# Heat shock 70 kDa protein 9, mitochondrial (HSP70-9), Arabidopsis thaliana [Q8GUM2]

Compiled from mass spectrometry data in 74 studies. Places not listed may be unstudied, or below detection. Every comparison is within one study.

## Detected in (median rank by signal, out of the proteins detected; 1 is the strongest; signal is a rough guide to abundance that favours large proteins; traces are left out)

- cell suspension culture; rank 18 of 4800 (1 study)
- mature pollen; rank 100 of 3700 (1 study)
- cultured cells; rank 120 of 3500 (3 studies, 34 to 240)
- embryo; rank 100 of 1900 (1 study)
- seedling; rank 300 of 3800 (20 studies, middle half 160 to 480)
- root; rank 360 of 4800 (7 studies, 96 to 890)
- leaf epidermis; rank 450 of 3700 (1 study)
- shoot; rank 540 of 4400 (5 studies, 240 to 1300)
- whole plant; rank 600 of 4600 (5 studies, 180 to 1100)
- seedling (Arabidopsis thaliana with Actinacidiphila cocklensis); rank 450 of 2400 (1 study)
- leaf epidermis (Arabidopsis thaliana with Fusarium graminearum); rank 570 of 3600 (1 study)
- seedling (Arabidopsis thaliana with Actinacidiphila bryophytorum); rank 460 of 2400 (1 study)
- leaf; rank 570 of 2600 (14 studies, middle half 380 to 990)
- leaf trichomes; rank 390 of 940 (1 study)
- rosette; rank 820 of 3800 (3 studies, 520 to 900)
- seed; rank 920 of 4400 (2 studies, 670 to 1200)
- dry seed; rank 740 of 2800 (1 study)

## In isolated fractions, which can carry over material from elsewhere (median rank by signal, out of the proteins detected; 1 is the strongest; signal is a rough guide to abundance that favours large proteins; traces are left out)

- cell suspension culture, soluble fraction; rank 100 of 6000 (1 study)
- hypocotyl, cytosol; rank 190 of 2900 (1 study)
- chloroplasts; rank 390 of 3700 (1 study)
- inflorescence, nuclei-enriched extract; rank 440 of 3200 (1 study)
- leaf, thylakoid membranes; rank 350 of 2000 (1 study)
- cotyledon, soluble fraction; rank 330 of 1800 (1 study)
- root, plasma membrane; rank 660 of 4800 (1 study)
- leaf, ammonium sulfate fraction; rank 370 of 1300 (1 study)
- seed, polysomes; rank 1300 of 5300 (1 study)
- seed, monosomes; rank 1800 of 6300 (1 study)

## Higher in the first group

- rosette leaves of Arabidopsis thaliana Col-0 plants | combined high light and chilling stress (72 h) vs control conditions, in Col-0 | 2.3x (n=3)
- leaves of mature rosette of Arabidopsis thaliana | ciaf1-1 mutant vs wild type Col-0 | 1.7x (n=2)
- rosette leaves of hydroponically grown Arabidopsis thaliana Col-0 plants | iron deficiency vs control | 1.6x (n=4)
- rosette leaves of hydroponically grown Arabidopsis thaliana Col-0 plants | simultaneous copper and iron deficiency vs control | 2.3x (n=4)
- leaves of Arabidopsis thaliana | amiNAA10 knockdown vs wild type | 1.6x (n=3)
- seeds of Arabidopsis thaliana Col-0 | 26 h vs 6 h after imbibition | 5.1x (n=3)
- seeds of Arabidopsis thaliana Col-0 | 48 h vs 26 h after imbibition | 1.9x (n=3)
- seedlings of Arabidopsis thaliana Col-0 | gun1-101 clpc1 double mutant (20 days) vs wild type (11 days) | 1.5x (n=3)
- seedlings of Arabidopsis thaliana Col-0 | 150 mM NaCl for 2 days vs untreated, in Col-0 | 1.7x (n=3)
- rof1 rof2 double mutant Arabidopsis thaliana seedlings vs wild-type Arabidopsis thaliana seedlings | rof1 rof2 double mutant vs wild type, both at 22 °C | 2.1x (n=3)
- whole Arabidopsis thaliana plants | var1-1 mutant vs wild type, under cold stress at 12 °C | 1.6x (n=3)
- shoots of Arabidopsis thaliana seedlings | 48 h phosphate resupply vs continued phosphate starvation | 1.7x (n=4)

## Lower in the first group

- leaves of hydroponically grown Arabidopsis thaliana plants carrying dexamethasone-inducible HvCKX2 (DEX:CKX) | cold (5 °C, 7 days) in the dark vs 20 °C at standard light, both with dexamethasone | 2.1x
- 15-day-old Arabidopsis thaliana Col-0 seedlings grown on MS agar with 1% sucrose | cycloheximide (24 h) vs no cycloheximide (24 h), wild type | 1.6x (n=5)
- Arabidopsis thaliana plants | carbon starvation vs control with carbon, in atg7 knockout | 1.6x (n=4)

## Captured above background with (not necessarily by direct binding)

- mitochondria from flower buds of Arabidopsis thaliana expressing the IMTACT construct | IMTACT affinity-purified vs crude mitochondrial fraction, flower buds | 2x (n=4)
- anti-GFP pull-downs from Arabidopsis thaliana seedlings | GFP-AGO1 pull-down vs Col-0 (no GFP) control pull-down, both after 1 h at 37°C | 33x (n=4)
- streptavidin pull-downs of biotinylated proteins from Arabidopsis thaliana seedlings | Turbo-FMT pull-down vs Turbo-YFP pull-down | 5.2x (n=2)